ISPG – 4-hydroxy-3-methylbut-2-en-1-yl diphosphate synthase (ferredoxin), chloroplastic, Oryza sativa [Q6K8J4]

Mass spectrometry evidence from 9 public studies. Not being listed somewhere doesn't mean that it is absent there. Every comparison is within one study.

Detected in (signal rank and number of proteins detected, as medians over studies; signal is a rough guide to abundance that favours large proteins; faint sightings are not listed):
* leaf	rank 190 of 6200 (7 studies, 130 to 1100)
* leaf (Oryza sativa with Magnaporthe oryzae)	rank 180 of 2300 (1 study)
* shoot	rank 600 of 4300 (1 study)
* seedling	rank 610 of 4200 (1 study)
* shoot (Oryza sativa with Rhizoctonia solani)	rank 640 of 4300 (1 study)
* seed	rank 2200 of 6000 (1 study)

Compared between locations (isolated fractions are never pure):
* Oryza sativa | seed vs leaf | 2.2x lower (n=3)